Mus musculus Ahdc1 Transcription factor Gibbin [Q6PAL7]

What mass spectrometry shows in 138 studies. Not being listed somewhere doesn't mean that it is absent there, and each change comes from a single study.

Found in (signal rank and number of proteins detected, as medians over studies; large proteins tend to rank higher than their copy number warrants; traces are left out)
* cerebral microvessels | #650 of 2300 (1 study)
* mini-oocytes | #1500 of 6000 (1 study)
* cortical neurons (Mus musculus with West Nile virus) | #1900 of 4800 (1 study)
* lung tumor | #1900 of 4400 (1 study)
* anterior presomitic mesoderm | #2500 of 7500 (1 study)
* somites | #2500 of 7500 (1 study)
* cardiac outflow tract | #2300 of 6200 (1 study)
* round spermatids | #2500 of 7000 (1 study)
* retina | #2300 of 5800 (3 studies, 2000 to 3500)
* muscle stem cells | #2300 of 5900 (2 studies, 1500 to 3100)
* induced regulatory T cells | #1900 of 3800 (1 study)
* posterior presomitic mesoderm | #2800 of 7400 (1 study)
* MH22a cells | #2700 of 6300 (1 study)
* pluripotent stem cells | #2900 of 7000 (1 study)
* B cells | #2900 of 7000 (2 studies, 1800 to 4100)
* spermatogonia | #2700 of 5900 (2 studies, 2200 to 3300)
* cortical neurons | #2700 of 5800 (4 studies, 1700 to 5400)
* embryonic stem cells | #2800 of 5100 (18 studies, middle half 2300 to 3100)
* head | #3000 of 5800 (1 study)
* Hepa 1-6 cells | #3200 of 6100 (2 studies, 2400 to 3900)
* blood progenitor cells | #3700 of 8300 (1 study)
* spinal cord neural stem cells | #3000 of 5400 (1 study)
* MEF cells | #3000 of 5100 (1 study)
* glomeruli | #4100 of 9700 (1 study)
* spinal cord stem cell cultures | #3700 of 7700 (1 study)
* embryo | #3200 of 5700 (1 study)
* primary myoblasts | #3300 of 6000 (1 study)
* fibroblasts | #3800 of 7900 (1 study)
* hepatoma cells | #4000 of 8600 (1 study)
* forebrain excitatory neurons | #3100 of 4700 (1 study)
* cerebellum | #3700 of 6700 (4 studies, 2700 to 4300)
* CGR8 cells | #3500 of 6000 (1 study)
* embryonic fibroblasts | #4200 of 8200 (3 studies, 3600 to 6200)
* IMG microglial cells | #4200 of 8300 (1 study)
* hippocampal neurons | #4200 of 8000 (1 study)
* brain | #4100 of 7500 (9 studies, middle half 3600 to 4300)
* neocortex | #3400 of 5100 (1 study)
* heart | #3800 of 6000 (2 studies, 2700 to 4800)
* T cells | #4000 of 6800 (2 studies, 3700 to 4300)
* cerebral cortex | #4500 of 8600 (1 study)
* gastruloids | #3500 of 5000 (1 study)
* CD8+ T cells | #4100 of 7000 (6 studies, 3100 to 5100)
* C2C12 cells | #4400 of 7200 (1 study)
* Neuro-2a cells | #4400 of 7200 (2 studies, 4000 to 4800)
* microglia | #4100 of 6200 (1 study)
* embryonic cerebral cortex | #4100 of 6200 (2 studies, 3300 to 4900)
* thymus | #4700 of 7900 (2 studies, 4400 to 4900)
* astrocytes | #4100 of 6100 (1 study)
* embryo head | #4500 of 7400 (1 study)
* thoracic aorta | #4700 of 7900 (1 study)
* ovary | #4700 of 7900 (1 study)
* testis | #5100 of 8900 (2 studies, 4400 to 5700)
* podocytes | #4700 of 7400 (1 study)
* striatum | #5200 of 8800 (1 study)
* colon epithelial cells | #4900 of 7700 (1 study)
* kidney | #5400 of 9200 (2 studies, 5200 to 5500)
* B16-F10 cells | #4800 of 7400 (1 study)
* spinal cord | #4700 of 6900 (1 study)
* CD4+ T cells | #4700 of 7100 (1 study)
* ML-1 cells | #4800 of 7100 (1 study)
* hippocampus | #5100 of 7700 (3 studies, 3800 to 5200)
* primary neurons | #6000 of 9200 (1 study)

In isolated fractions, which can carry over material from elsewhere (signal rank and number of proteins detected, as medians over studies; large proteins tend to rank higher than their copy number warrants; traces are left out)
* forebrain excitatory neurons, nucleus | #280 of 2100 (1 study)
* pluripotent stem cells, chromatin | #610 of 5600 (1 study)
* brain, pericentric heterochromatin | #540 of 2800 (1 study)
* embryonic stem cells, chromatin | #620 of 3500 (5 studies, 520 to 840)
* embryonic stem cells, mitotic chromosomes | #620 of 3100 (1 study)
* epiblast stem cells, chromatin | #810 of 4000 (1 study)
* early differentiated embryonic stem cells, chromatin | #850 of 4200 (1 study)
* embryonic stem cells, nucleus | #1100 of 4900 (2 studies, 800 to 1500)
* C2C12 cells, nucleus | #1500 of 5800 (1 study)

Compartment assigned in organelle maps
* nucleus | liver
* nuclear chromatin | E14TG2a cells
* chromatin | E14TG2a cells

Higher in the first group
* EpCAM+ colonic epithelial cells sorted from distal colon of C57BL/6 mice; wild-type C. rodentium-attached cells (6 dpi) vs uninfected: 1.5× (n=3)
* EpCAM+ colonic epithelial cells sorted from distal colon of C57BL/6 mice; CRM12 C. rodentium-attached cells (6 dpi) vs uninfected: 1.4× (n=3)
* mouse embryonic stem cells (E14TG2a) differentiated towards epiblast-like cells; 48 h of epiblast-like cell induction vs untreated: 1.7× (n=4)
* mouse embryonic stem cells (E14TG2a) differentiated towards epiblast-like cells; 72 h of epiblast-like cell induction vs untreated: 2× (n=4)
* mouse E14Tg2a embryonic stem cells; epiblast-like stem cells (72 h) vs 2iL ground state: 2.4× (n=3)
* female 1.8 XX mouse embryonic stem cells; XO vs XX wild type: 2× (n=6)
* epiblast-like cells differentiated for 48 h from mouse J1 embryonic stem cells vs naive mouse J1 embryonic stem cells cultured in 2i/LIF; epiblast-like cells (48 h differentiation) vs naive embryonic stem cells, both wild type: 2× (n=3)
* intestinal epithelial cells isolated from the colon of mice; wild-type Citrobacter rodentium infection vs uninfected: 1.4× (n=2)
* mouse kidney medullary (KM) cells; ethanol vs untreated, in wild-type cells: quantified only in WT EtOH (n=3)
* cultured primary mouse mast cells; IgE and IL-33 vs untreated: 1.9× (n=4)
* allograft tumors of mouse melanoma cells grown in C57BL/6 mice; Ndufs4 knockout vs non-targeting control: 1.3× (n=4)
* sorted male germ cells from mouse testis; early pachytene vs zygotene spermatocytes: 30× (n=3)
* testis of six-week-old male C57 mice; NHWD870 (4 mg/kg, 3 weeks) vs untreated: 1.3× (n=3)
* testis of 21-month-old male C57BL/6J mice; young plasma sEV injection vs PBS injection: 1.5× (n=4)

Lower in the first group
* primary B cells from mouse lymph nodes; activated vs naive: 1.8× (n=3)
* CD19+ B cells sorted from lymph nodes of adult C57BL/6 mice; LPS and IL-4 (24 h) vs naive: 4.3× (n=3)
* splenic CD23+ B cells from mice, purified and stimulated in vitro; TLR9 ligand added vs none, in wild-type B cells stimulated with anti-IgM and anti-CD40: 1.5× (n=4)
* splenic CD23+ B cells from mice, purified and stimulated in vitro; TLR9 ligand added vs none, in Rock1 knockout B cells stimulated with anti-IgM and anti-CD40: 1.6× (n=4)
* brain of C57BL/6J mice; 4 weeks vs 1 week of age: 2× (n=9)
* primary CD4+ T cells from mice transduced with an empty vector; CD3/CD28 activation for 48 h vs non-stimulated, empty vector: 1.6× (n=4)
* decellularized extracellular matrix of colon from mice; DSS colitis day 10 vs healthy: 1.9× (n=5)
* decellularized extracellular matrix of colon from mice; DSS colitis day 38 vs healthy: 2.4× (n=5)
* mouse embryonic stem cell-derived gastruloids; 120 h vs 0 h: 1.5× (n=3)
* mouse Hepa1-6 hepatoma cells; 6-AN/Cys@ZIF-8 (24 h) vs untreated: 1.6× (n=4)
* kidney of C57BL/6J mice; 4 weeks vs 1 week of age: quantified only in 1 week (n=10)
* liver of male C57BL/6 mice; CCl4 vs olive oil control: 1.4× (n=3)
* primary hepatocytes isolated from liver of adult male C57BL/6NTac mice and 2D-cultured vs liver of adult male C57BL/6NTac mice; 24 h 2D culture of primary hepatocytes vs whole liver: quantified only in Liver (n=8)
* in vitro polarised CD4+ T cells from spleen and lymph nodes of mice; pathogenic Th2 (TSLP + anti-GITR) vs classical Th2 polarisation, in HDAC1 knockout cells: 1.4× (n=4)

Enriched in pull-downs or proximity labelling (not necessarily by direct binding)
* affinity pull-downs from cultured mouse cells; FUS pull-down vs control pull-down: 2.6× (n=4)
* streptavidin pull-downs of nuclear lysates from mouse embryonic stem cells expressing BASU-tagged constructs; CBX1 reader-BASU pull-down vs nuclear BASU alone: 7× (n=4)
* streptavidin pull-downs of nuclear lysates from mouse embryonic stem cells expressing BASU-tagged constructs; CBX7 reader-BASU pull-down vs nuclear BASU alone: 3.5× (n=4)
* streptavidin pull-downs of nuclear lysates from mouse embryonic stem cells expressing BASU-tagged constructs; MBD1 MBD reader-BASU pull-down vs nuclear BASU alone: 4.9× (n=4)
* streptavidin pull-downs after antibody-targeted ProtA-Turbo biotinylation in mouse embryonic stem cells; H3K9me3-targeted ProtA-Turbo vs IgG-targeted control, in Suv39h wild-type cells: 4.4× (n=2)
* streptavidin pull-downs after antibody-targeted ProtA-Turbo biotinylation in mouse embryonic stem cells; H3K9me3-targeted ProtA-Turbo vs IgG-targeted control, in Suv39h1/2 double knockout cells: 2.4× (n=3)
* anti-FLAG pull-downs from nuclear lysates of mouse embryonic stem cells; Smarca5-FLAG pull-down vs untagged wild-type control pull-down: quantified only in Smarca5-FLAG (n=3)
* control-antibody and anti-ESRRB chromatin immunoprecipitates from crosslinked mouse E14 embryonic stem cells; anti-ESRRB IP vs control antibody IP, asynchronous cells: quantified only in Asyn ESRRB IP (n=3)
* anti-GFP pull-downs from nuclear extracts of mouse E14 embryonic stem cells; SPIC-GFP pull-down vs wild-type control pull-down, 2i inhibitors and LIF for 3 days: 3.6× (n=3)
* streptavidin pull-downs from mouse embryonic stem cells expressing a p300 proximity-labelling fusion; biotin-labelled p300 proximity pull-down vs no-biotin control: 120× (n=6)
* streptavidin pull-downs from mouse gastruloids expressing a p300 proximity-labelling fusion; biotin-labelled p300 proximity pull-down vs no-biotin control: 9.7× (n=3)
* anti-KLF5 and control IgG immunoprecipitations from mouse trophoblast stem cells; KLF5 antibody pull-down vs IgG control: quantified only in TSC KLF5 (n=3)

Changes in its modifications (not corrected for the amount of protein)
* S1060 phosphorylation (Q6PAL7): quiescent primary lung fibroblasts from mice, grown to confluence in culture; 32 °C vs 37 °C, both in 350 mOsm/l medium: 1.6× higher (n=2)
* S1088 phosphorylation (Q6PAL7): mouse embryonic stem cells (E14TG2a) differentiated towards epiblast-like cells; 72 h of epiblast-like cell induction vs untreated: 2.8× higher (n=4)
* S1088 phosphorylation (Q6PAL7): mouse embryonic stem cells grown in SILAC medium; etoposide (0.5 µM, 4 h) vs untreated: 1.5× lower (n=2)
* S1180 phosphorylation (Q6PAL7): mouse embryonic stem cells grown in SILAC medium; etoposide (0.5 µM, 4 h) vs untreated: 2.8× higher (n=2)
* S1180 phosphorylation (Q6PAL7): hippocampus of adult male C57BL/6N mice; pilocarpine-induced status epilepticus vs mock treatment, both 4 h after, diazepam given to both: 1.5× lower (n=4)
* S1317 phosphorylation (Q6PAL7): mouse embryonic stem cells (E14TG2a) differentiated towards epiblast-like cells; 5 min of epiblast-like cell induction vs untreated: 6.6× higher (n=4)
* S1317 phosphorylation (Q6PAL7): mouse embryonic stem cells (E14TG2a) differentiated towards epiblast-like cells; 72 h of epiblast-like cell induction vs untreated: 3.7× higher (n=4)
* S1392 phosphorylation (Q6PAL7): mouse Ba/F3 pro-B cells expressing JAK2 V617F; MEK inhibitor vs DMSO: quantified only in MEK inhibitor (n=4)
* S1392 phosphorylation (UID80553): mouse IB10 embryonic stem cells; 0.1 Gy X-rays vs unirradiated, 4 h after irradiation: 1.6× higher (n=6)
* S1392 and/or S1396 phosphorylation (Q6PAL7): mouse embryonic stem cells (E14TG2a) differentiated towards epiblast-like cells; 72 h of epiblast-like cell induction vs untreated: 3.1× higher (n=4)
* S1449 phosphorylation (Q6PAL7): mouse embryonic stem cells grown in SILAC medium; etoposide (0.5 µM, 4 h) vs untreated: 3× lower (n=2)
* S1498 phosphorylation (Q6PAL7): mouse embryonic stem cells (E14TG2a) differentiated towards epiblast-like cells; 5 min of epiblast-like cell induction vs untreated: 7.2× higher (n=4)
* S1498 phosphorylation (Q6PAL7): mouse embryonic stem cells (E14TG2a) differentiated towards epiblast-like cells; 30 min of epiblast-like cell induction vs untreated: 5.4× higher (n=4)
* S1498 phosphorylation (Q6PAL7): mouse embryonic stem cells (E14TG2a) differentiated towards epiblast-like cells; 72 h of epiblast-like cell induction vs untreated: 3.6× higher (n=4)
* S1498 phosphorylation (UID80593): mouse IB10 embryonic stem cells; 1 Gy X-rays vs unirradiated, 5 min after irradiation: 1.6× lower (n=6)
* S1498 and/or T1502 phosphorylation (Q6PAL7): 3T3-L1 adipocytes differentiated in culture from fibroblasts; BCNU and auranofin (2 h) vs untreated, both stimulated with insulin: 2.7× higher (n=4)
* S1498 and/or T1502 phosphorylation (Q6PAL7): mouse 3T3-L1 adipocytes differentiated in culture; insulin (100 nM, 10 min) vs no insulin, in control cells: 5× higher (n=6)
* S1498 and/or T1502 phosphorylation (Q6PAL7): mouse 3T3-L1 adipocytes differentiated in culture; insulin (100 nM, 10 min) vs no insulin, in dexamethasone-treated cells: 5.2× higher (n=4)
* S1498 and/or T1502 phosphorylation (Q6PAL7): mouse 3T3-L1 adipocytes differentiated in culture; insulin (100 nM, 10 min) vs no insulin, in TNF-treated cells: 3× higher (n=4)
* S1498 and/or T1502 phosphorylation (Q6PAL7): mouse 3T3-L1 adipocytes differentiated in culture; insulin (100 nM, 10 min) vs no insulin, in MPQ-treated cells: 4.4× higher (n=4); this study has 2 more such comparisons
* S1498 and/or T1502 phosphorylation (Q6PAL7): mouse Ba/F3 pro-B cells expressing JAK2; JAK2 V617F vs wild-type JAK2, both untreated: 1.6× higher (n=4)
* S1498 and/or T1502 phosphorylation (Q6PAL7): mouse Ba/F3 pro-B cells expressing JAK2; ruxolitinib and EPO vs EPO alone, wild-type JAK2: 2.6× lower (n=4)
* S46 phosphorylation (Q6PAL7): mouse Ba/F3 pro-B cells expressing JAK2 V617F; Ybx1 shRNA knockdown vs non-targeting shRNA: 2.1× lower (n=4)
* S46 phosphorylation (Q6PAL7): mouse embryonic stem cells (E14TG2a) differentiated towards epiblast-like cells; 72 h of epiblast-like cell induction vs untreated: 2.4× higher (n=4)
* S46 phosphorylation (Q6PAL7): mouse NIH3T3 cell clones stably expressing human Erk1; day 3 vs day 1 after plating, wild-type Erk1: 1.9× higher (n=3)
* S500 phosphorylation (Q6PAL7): hippocampus of adult male C57BL/6N mice; pilocarpine-induced status epilepticus vs mock treatment, both 4 h after, diazepam given to both: 1.6× lower (n=4)
* S593 phosphorylation (Q6PAL7): mouse embryonic stem cells (E14TG2a) differentiated towards epiblast-like cells; 6 h of epiblast-like cell induction vs untreated: quantified only in 6 h (n=4)
* S630 phosphorylation (Q6PAL7): Erk1-knockout, Erk2-null mouse embryonic stem cells expressing analogue-sensitive Erk2 Q103A and inducible cRAF-ErT2; 4OHT induction of cRAF-ErT2 (2 h) vs non-induced, both with DMSO: 1.8× lower (n=3)
* S825 phosphorylation (Q6PAL7): mouse embryonic stem cells grown in SILAC medium; cisplatin (5 µM, 4 h) vs untreated: 2.4× higher (n=6)
* S825 phosphorylation (Q6PAL7): mouse embryonic stem cells grown in SILAC medium; etoposide (0.5 µM, 4 h) vs untreated: 1.9× higher (n=2)
* S842 phosphorylation (Q6PAL7): mouse embryonic stem cells (E14TG2a) differentiated towards epiblast-like cells; 72 h of epiblast-like cell induction vs untreated: 8.5× higher (n=4)
* S842 phosphorylation (Q6PAL7): quiescent primary lung fibroblasts from mice, grown to confluence in culture; 32 °C vs 37 °C, both in 350 mOsm/l medium: 1.4× higher (n=2)
* S845 phosphorylation (Q6PAL7): mouse embryonic stem cells (E14TG2a) differentiated towards epiblast-like cells; 72 h of epiblast-like cell induction vs untreated: 8.4× higher (n=4)
* S892 phosphorylation (Q6PAL7): mouse 3T3-L1 adipocytes differentiated in culture; TNF vs untreated, both unstimulated: 1.6× higher (n=4)
* S99 phosphorylation (Q6PAL7): mouse embryonic stem cells (E14TG2a) differentiated towards epiblast-like cells; 72 h of epiblast-like cell induction vs untreated: 2.6× higher (n=4)
* T1502 phosphorylation (Q6PAL7): mouse embryonic stem cells (E14TG2a) differentiated towards epiblast-like cells; 5 min of epiblast-like cell induction vs untreated: 7.2× higher (n=4)
* T1502 phosphorylation (Q6PAL7): mouse embryonic stem cells (E14TG2a) differentiated towards epiblast-like cells; 30 min of epiblast-like cell induction vs untreated: 5.4× higher (n=4)
* T1502 phosphorylation (Q6PAL7): mouse embryonic stem cells (E14TG2a) differentiated towards epiblast-like cells; 72 h of epiblast-like cell induction vs untreated: 3.4× higher (n=4)
* T1502 phosphorylation (UID129723): mouse IB10 embryonic stem cells; 1 Gy X-rays vs unirradiated, 5 min after irradiation: 1.6× lower (n=6)
* Y1309 phosphorylation (Q6PAL7): mouse 3T3-L1 adipocytes differentiated in culture; insulin (100 nM, 10 min) vs no insulin, in control cells: 1.9× higher (n=6)
* Y1309 phosphorylation (Q6PAL7): mouse 3T3-L1 adipocytes differentiated in culture; chronic insulin vs untreated, both insulin-stimulated: 1.7× lower (n=4)